**PLAUR – Urokinase plasminogen activator surface receptor, Sus scrofa**

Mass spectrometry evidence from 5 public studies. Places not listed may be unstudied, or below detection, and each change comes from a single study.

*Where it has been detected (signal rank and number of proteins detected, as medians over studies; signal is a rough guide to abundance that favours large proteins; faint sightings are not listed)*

IPEC-J2 cells (Sus scrofa with Salmonella enterica); no. 1300 of 2100 (1 study)
IPEC-J2 cells; no. 1400 of 2000 (1 study)
endometrium; no. 3000 of 5100 (1 study)
anterior pituitary cells; no. 3700 of 6400 (1 study)
pancreatic ductal organoids; no. 4900 of 8300 (1 study)

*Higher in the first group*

endpoint after lavage and harmful ventilation vs before injury — lung biopsies of anaesthetised Yorkshire pigs — 3.2-fold (n=2)